== PDIA3 Protein disulfide-isomerase A3 in Homo sapiens (entries 1 to 257 of 1546) ==

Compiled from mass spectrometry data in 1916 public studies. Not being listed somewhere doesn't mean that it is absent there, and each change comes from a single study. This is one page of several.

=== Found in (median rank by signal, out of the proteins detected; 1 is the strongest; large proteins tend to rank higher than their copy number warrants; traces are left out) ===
TT cells — rank 2 of 8100 (1 study)
pericytes (Homo sapiens with Severe acute respiratory syndrome coronavirus 2) — rank 6 of 6500 (1 study)
pericytes (Homo sapiens with Human immunodeficiency virus 1 with Severe acute respiratory syndrome coronavirus 2) — rank 8 of 6500 (1 study)
astrocytes (Homo sapiens with Human immunodeficiency virus 1 with Severe acute respiratory syndrome coronavirus 2) — rank 8 of 5600 (1 study)
SU.86.86 cells — rank 10 of 7900 (1 study)
EBC-1 cells — rank 8 of 5000 (2 studies, 1 to 15)
chorionic villi — rank 4 of 1100 (2 studies)
pluripotent stem cells — rank 10 of 5600 (1 study)
HepAD38 cells — rank 9 of 4400 (1 study)
pericytes — rank 11 of 6500 (1 study)
astrocytes (Homo sapiens with Severe acute respiratory syndrome coronavirus 2) — rank 11 of 5600 (1 study)
Huh7 cells (Homo sapiens with SARS coronavirus) — rank 12 of 6500 (1 study)
Flp-In T-REx 293 cells — rank 14 of 8300 (1 study)
PSN1 cells — rank 15 of 8900 (1 study)
PEO1 cells — rank 13 of 6300 (1 study)
Hep3B2.1-7 cells — rank 14 of 6600 (1 study)
BeWo b30 cells — rank 11 of 4000 (1 study)
1411H cells — rank 8 of 2100 (1 study)
placenta barrier model — rank 15 of 7000 (1 study)
SaOS-2 cells — rank 15 of 7000 (1 study)
MKN45 cells — rank 9 of 2400 (1 study)
valve interstitial cells — rank 17 of 7600 (1 study)
stem cell-derived cerebral organoids — rank 15 of 5600 (1 study)
choroid plexus organoids — rank 16 of 6300 (1 study)
HBLAK cells — rank 10 of 2400 (1 study)
HLE-B3 cells — rank 14 of 4600 (1 study)
pancreatic duct-like organoids — rank 15 of 5200 (2 studies, 14 to 16)
Huh7 cells (Homo sapiens with MERS coronavirus) — rank 18 of 6900 (1 study)
neural stem cells — rank 21 of 8400 (2 studies, 2 to 40)
2-cell embryo — rank 18 of 6100 (1 study)
KYSE-270 cells — rank 21 of 8300 (1 study)
germinal vesicle oocytes — rank 20 of 6000 (1 study)
RC-K8 cells — rank 23 of 7800 (1 study)
granulosa cells — rank 16 of 4000 (4 studies, 11 to 24)
DKFZ-BT66 cells — rank 20 of 5700 (1 study)
cholangiocytes — rank 23 of 7500 (1 study)
KM12C cells — rank 22 of 6800 (1 study)
N/TERT-1 keratinocytes — rank 23 of 6900 (1 study)
H4 cells — rank 20 of 5100 (1 study)
KM12SM cells — rank 23 of 6700 (1 study)
differentiated neural progenitor cells — rank 22 of 5900 (1 study)
Huh7 cells (Homo sapiens with Severe acute respiratory syndrome coronavirus 2) — rank 22 of 5900 (2 studies, 15 to 29)
NUGC-4 cells — rank 14 of 2300 (1 study)
hTERT-BJ-5ta fibroblasts — rank 14 of 2300 (1 study)
stem cell-derived islets — rank 20 of 4700 (1 study)
HFF-1 cells (Homo sapiens with Human betaherpesvirus 5) — rank 21 of 5100 (1 study)
iPSC-derived astrocytes — rank 25 of 6800 (4 studies, 22 to 33)
SK-MEL-28 cells — rank 26 of 7000 (2 studies, 25 to 26)
LS180 cells — rank 32 of 11000 (1 study)
THP-1 cells (Homo sapiens with Mycobacterium marinum) — rank 17 of 3100 (1 study)
testicular peritubular cells — rank 16 of 2600 (2 studies, 13 to 19)
ERα-CALUX cells — rank 22 of 4700 (1 study)
MD55A3 cells — rank 29 of 7700 (1 study)
mammary xenograft tumor (Homo sapiens with Mus musculus) — rank 30 of 8100 (1 study)
hepatic stellate cells — rank 27 of 6400 (1 study)
N/TERT keratinocytes — rank 24 of 4700 (1 study)
SET-2 cells — rank 27 of 5900 (1 study)
pancreatic islets — rank 24 of 4700 (3 studies, 19 to 43)
HepG2 cells — rank 27 of 5800 (21 studies, middle half 17 to 45)
U1 cells (Homo sapiens with Human immunodeficiency virus 1) — rank 29 of 6400 (1 study)
liver sinusoidal endothelial cells — rank 30 of 6800 (1 study)
pheochromocytoma cells — rank 22 of 3600 (1 study)
22Rv1 cells — rank 26 of 5100 (9 studies, middle half 21 to 66)
HMC3 cells — rank 33 of 8100 (2 studies, 25 to 41)
decidua — rank 16 of 1900 (1 study)
prostate tumor orthograft (Homo sapiens with Mus musculus) — rank 20 of 3000 (1 study)
LPS141 cells — rank 30 of 6600 (1 study)
92-1 cells — rank 20 of 2900 (1 study)
RMG-1 cells — rank 19 of 2500 (1 study)
WM239A cells — rank 32 of 7200 (1 study)
colorectal adenoma — rank 28 of 5200 (2 studies, 25 to 30)
dermal lymphatic endothelial cells — rank 26 of 4600 (1 study)
mammary epithelial and breast cancer cell lines — rank 25 of 4300 (1 study)
SK-N-SH cells (Homo sapiens with Severe acute respiratory syndrome coronavirus 2) — rank 26 of 4600 (1 study)
skin fibroblasts — rank 24 of 3900 (10 studies, middle half 18 to 42)
testis — rank 24 of 3900 (2 studies, 12 to 36)
iPSC-derived cardiac cells — rank 32 of 6800 (1 study)
olfactory neuroepithelial cells — rank 21 of 2900 (1 study)
HSMM-C3 cells — rank 25 of 4100 (1 study)
induced pluripotent stem cells — rank 32 of 7000 (20 studies, middle half 25 to 45)
pancreatic β-like cell spheroids — rank 19 of 2400 (1 study)
OCI cells — rank 21 of 2900 (1 study)
induced hepatocytes — rank 30 of 5900 (1 study)
ME-1 cells — rank 30 of 5800 (1 study)
fibroblasts — rank 30 of 5700 (6 studies, 11 to 140)
U-937 cells — rank 28 of 4900 (7 studies, 9 to 74)
brainstem organoids — rank 22 of 3000 (1 study)
proximal tubular epithelial cells — rank 32 of 6400 (1 study)
PLB-985 cells — rank 31 of 5900 (1 study)
451Lu cells — rank 26 of 4000 (1 study)
iPSC-derived endothelial cells — rank 34 of 6700 (1 study)
enteroids — rank 33 of 6300 (1 study)
brain microvascular endothelial cells — rank 29 of 4900 (5 studies, 26 to 79)
OMM2.3 cells — rank 24 of 3300 (1 study)
metastatic pancreatic ductal adenocarcinoma tumor — rank 35 of 7000 (1 study)
SW48 cells — rank 25 of 3400 (1 study)
TEX cells — rank 36 of 6800 (1 study)
OE19 cells — rank 25 of 3200 (1 study)
LS1034 cells — rank 39 of 7900 (1 study)
tumor-associated macrophages — rank 30 of 4700 (2 studies, 20 to 40)
peripheral blood mononuclear cells — rank 34 of 5900 (5 studies, 16 to 86)
Caco-2 cells (Homo sapiens with Severe acute respiratory syndrome coronavirus 2) — rank 32 of 5100 (4 studies, 23 to 54)
UPMD2 cells — rank 25 of 3200 (1 study)
HEL92.1.7 cells — rank 34 of 5800 (1 study)
3D bone model — rank 26 of 3300 (1 study)
HFE145 cells — rank 22 of 2400 (1 study)
gastric cancer cell lines — rank 39 of 7500 (1 study)
exocrine pancreas — rank 34 of 5800 (2 studies, 34 to 35)
BPH1 cells — rank 18 of 1600 (1 study)
HK-2 cells (Homo sapiens with Severe acute respiratory syndrome coronavirus 2) — rank 30 of 4300 (1 study)
GP2d cells — rank 36 of 6200 (1 study)
spleen — rank 26 of 3200 (1 study)
UPMM2 cells — rank 25 of 3000 (1 study)
bone marrow stromal stem cells — rank 28 of 3700 (1 study)
iPSC-derived podocytes — rank 27 of 3400 (1 study)
KG-1 cells — rank 36 of 6000 (1 study)
intestinal organoid monolayers (Homo sapiens with microbial community) — rank 37 of 6300 (1 study)
MKN cells — rank 22 of 2200 (1 study)
JJN-3 cells — rank 43 of 8400 (1 study)
GAMG cells — rank 40 of 7000 (2 studies, 24 to 55)
low-grade serous ovarian carcinoma cell lines — rank 35 of 5500 (1 study)
VCaP cells — rank 38 of 6300 (2 studies, 22 to 53)
gingival epithelial cells — rank 16 of 1100 (1 study)
osteosarcoma cells — rank 40 of 7100 (1 study)
SF188 cells — rank 25 of 2800 (1 study)
HUVEC — rank 37 of 6000 (7 studies, 12 to 64)
mesenchymal stem cells — rank 33 of 4800 (4 studies, 29 to 37)
pancreatic neuroendocrine neoplasm — rank 40 of 7000 (1 study)
fibroblasts (Homo sapiens with human cytomegalovirus) — rank 39 of 6600 (1 study)
OKF6/TERT1 cells — rank 31 of 4100 (1 study)
exocrine pancreas parenchyma — rank 24 of 2500 (1 study)
dermal fibroblasts — rank 36 of 5300 (10 studies, middle half 28 to 50)
myoblasts (Homo sapiens with Zika virus) — rank 28 of 3300 (1 study)
astrocytes — rank 31 of 4000 (3 studies, 18 to 36)
DKFZ-BT40 cells — rank 37 of 5600 (1 study)
SK-MEL-2 cells — rank 40 of 6600 (1 study)
osteoblasts — rank 42 of 7100 (1 study)
Calu-3 cells — rank 44 of 7400 (2 studies, 43 to 44)
Hs 578T cells — rank 38 of 5600 (2 studies, 31 to 45)
HMy2.C1R cells — rank 45 of 7700 (1 study)
hepatic progenitor cells — rank 30 of 3400 (1 study)
293T cells (Homo sapiens with Severe acute respiratory syndrome coronavirus 2) — rank 45 of 7600 (1 study)
SCaBER cells — rank 38 of 5400 (1 study)
MM6 cells — rank 40 of 5900 (1 study)
HGEK-16 gingival keratinocytes (Homo sapiens with Aggregatibacter actinomycetemcomitans) — rank 30 of 3300 (1 study)
ileum — rank 31 of 3500 (1 study)
mature monocyte-derived dendritic cells (Homo sapiens with human herpesvirus 1) — rank 32 of 3800 (1 study)
RH36 cells — rank 34 of 4300 (1 study)
SK-N-SH cells — rank 30 of 3300 (1 study)
UT-7 cells — rank 40 of 5900 (1 study)
ML-2 cells — rank 40 of 5800 (1 study)
oocytes — rank 23 of 1900 (1 study)
endothelial colony forming cells — rank 48 of 8300 (1 study)
PL-21 cells — rank 40 of 5700 (1 study)
C3A cells — rank 31 of 3400 (1 study)
aortic endothelial cells — rank 42 of 6100 (2 studies, 25 to 58)
kidney tubular epithelial cells — rank 51 of 9200 (1 study)
HFFF-TERT fibroblasts (Homo sapiens with Human betaherpesvirus 5) — rank 44 of 7000 (2 studies, 43 to 46)
OCI-AML2 cells — rank 39 of 5200 (2 studies, 37 to 41)
QH cells — rank 32 of 3500 (1 study)
blastocyst — rank 41 of 5800 (1 study)
NB4 cells — rank 38 of 4900 (2 studies, 36 to 40)
Mono-Mac-6 cells — rank 42 of 6000 (1 study)
dental pulp stem cells — rank 36 of 4400 (1 study)
AML blasts — rank 42 of 5800 (2 studies, 32 to 51)
lentoid bodies — rank 51 of 8700 (1 study)
H9 embryonic stem cells — rank 37 of 4600 (1 study)
MDA-MB-415 cells — rank 35 of 4000 (1 study)
HEL cells — rank 41 of 5500 (1 study)
liver endothelial cells — rank 51 of 8400 (1 study)
iPSC-derived myoblasts — rank 42 of 5700 (1 study)
U251 cells — rank 41 of 5400 (3 studies, 37 to 53)
macrophages — rank 34 of 3600 (2 studies, 17 to 50)
H1792 cells — rank 30 of 2900 (1 study)
cartilage chondrocytes — rank 31 of 3100 (1 study)
blood outgrowth endothelial cells — rank 51 of 8300 (1 study)
CD4+ CAR-T cells — rank 40 of 5100 (1 study)
bone marrow mesenchymal stromal cells — rank 39 of 4800 (2 studies, 29 to 49)
Ewing sarcoma cells — rank 48 of 7300 (1 study)
KG-1a cells — rank 44 of 6000 (1 study)
ovarian tumor — rank 49 of 7300 (3 studies, 30 to 65)
dentate gyrus — rank 40 of 4900 (1 study)
KM12L4a cells — rank 43 of 5600 (1 study)
BT-20 cells — rank 44 of 6000 (2 studies, 25 to 64)
bladder cancer cell lines — rank 40 of 4900 (1 study)
myoblasts — rank 30 of 2700 (2 studies, 27 to 33)
monocytes (Homo sapiens with Zika virus) — rank 31 of 2800 (1 study)
internal thoracic artery endothelial cells — rank 32 of 3000 (1 study)
pancreatic tumor epithelium — rank 33 of 3200 (1 study)
OECM-1 cells — rank 48 of 6700 (1 study)
HGEK-16 gingival keratinocytes (Homo sapiens with Aggregatibacter aphrophilus with Aggregatibacter actinomycetemcomitans) — rank 34 of 3300 (1 study)
HGEK-16 gingival keratinocytes (Homo sapiens with Aggregatibacter aphrophilus) — rank 34 of 3300 (1 study)
hESC-derived organoids — rank 50 of 7200 (1 study)
iPSC-derived cardioids — rank 40 of 4600 (1 study)
coronary artery endothelial cells — rank 37 of 3900 (4 studies, 27 to 43)
HaCaT cells (Homo sapiens with Human alphaherpesvirus 1) — rank 45 of 5800 (1 study)
monocyte-derived mature dendritic cells (Homo sapiens with Human alphaherpesvirus 1) — rank 37 of 3900 (1 study)
1321N1 cells — rank 62 of 11000 (1 study)
SNU-C5 cells (Homo sapiens with Escherichia coli) — rank 57 of 9100 (1 study)
WI-38 cells — rank 30 of 2500 (1 study)
UPMM3 cells — rank 34 of 3200 (1 study)
NCI-H292 cells — rank 27 of 2000 (1 study)
thyroid gland — rank 38 of 4000 (3 studies, 21 to 52)
CaOV3 cells — rank 43 of 5000 (1 study)
pancreatic ductal adenocarcinoma cells — rank 23 of 1400 (1 study)
liver metastasis — rank 51 of 7000 (1 study)
pancreas — rank 31 of 2600 (7 studies, 10 to 99)
BJ-5ta cells — rank 49 of 6400 (1 study)
bone marrow stromal cells — rank 32 of 2800 (2 studies, 29 to 36)
HGEK-16 gingival keratinocytes — rank 34 of 3100 (1 study)
CD8+ CAR-T cells — rank 49 of 6400 (1 study)
cervical squamous cell carcinoma cells — rank 49 of 6300 (1 study)
luminal progenitor cells — rank 47 of 5800 (1 study)
chorionic villus — rank 16 of 680 (1 study)
PNT1A cells — rank 45 of 5300 (1 study)
neural progenitor cells — rank 47 of 5700 (5 studies, 16 to 150)
AC16 cells (Homo sapiens with Severe acute respiratory syndrome coronavirus 2) — rank 41 of 4400 (1 study)
cardiac endothelial cells — rank 57 of 8400 (1 study)
vertebra — rank 47 of 5700 (1 study)
SiHa cells (Homo sapiens with Human papillomavirus type 16) — rank 39 of 3900 (1 study)
intermediate monocytes — rank 40 of 4100 (1 study)
cultured cancer cells — rank 57 of 8300 (1 study)
peripheral blood leukemia cells — rank 47 of 5600 (3 studies, 43 to 54)
cerebral organoids — rank 46 of 5400 (9 studies, middle half 36 to 88)
SNU-C5 cells — rank 56 of 8000 (1 study)
HK-2 cells — rank 43 of 4600 (2 studies, 14 to 72)
HL-60 cells — rank 43 of 4600 (6 studies, 24 to 100)
SK-N-SH cells (Homo sapiens with Japanese encephalitis virus) — rank 36 of 3200 (1 study)
endothelial cells — rank 33 of 2700 (2 studies, 17 to 49)
BJ fibroblasts — rank 32 of 2500 (1 study)
OVCAR-3 cells — rank 55 of 7300 (3 studies, 43 to 120)
A431 cells — rank 50 of 6200 (4 studies, 30 to 63)
iPSC-derived skeletal muscle cells — rank 22 of 1200 (1 study)
epidermal keratinocytes — rank 35 of 2900 (3 studies, 32 to 250)
RPMI-8226 cells — rank 45 of 4900 (3 studies, 34 to 160)
SKM-1 cells — rank 50 of 6000 (1 study)
monocyte-derived macrophages — rank 38 of 3400 (11 studies, middle half 30 to 58)
bone marrow mesenchymal stem cells — rank 41 of 4000 (3 studies, 15 to 70)
CHLA-266 cells — rank 34 of 2700 (1 study)
lung endothelial cells — rank 60 of 8500 (1 study)
COR-L24 cells — rank 60 of 8500 (1 study)
SK-N-SH cells (Homo sapiens with West Nile virus) — rank 37 of 3200 (1 study)
prostate cancer organoids — rank 55 of 7100 (1 study)
LX-2 cells — rank 56 of 7300 (2 studies, 32 to 80)
tumor pericytes — rank 49 of 5600 (1 study)
myotubes — rank 33 of 2500 (3 studies, 28 to 64)
ECRF24 cells — rank 38 of 3300 (1 study)
colorectal tumor — rank 42 of 4000 (5 studies, 17 to 77)
PC-3 cells — rank 50 of 5800 (10 studies, middle half 41 to 64)
Tig120 fibroblasts — rank 39 of 3500 (1 study)
SCC13 cells — rank 44 of 4400 (1 study)
THP-1 macrophages — rank 38 of 3200 (11 studies, middle half 29 to 54)
placenta — rank 27 of 1600 (3 studies, 3 to 27)
embryonic stem cells — rank 57 of 7100 (6 studies, 15 to 200)
iPSC-derived retinal pigment epithelium — rank 59 of 7600 (1 study)
CD34+ hematopoietic stem/progenitor cells — rank 57 of 7000 (1 study)
monocytes — rank 37 of 2900 (4 studies, 24 to 54)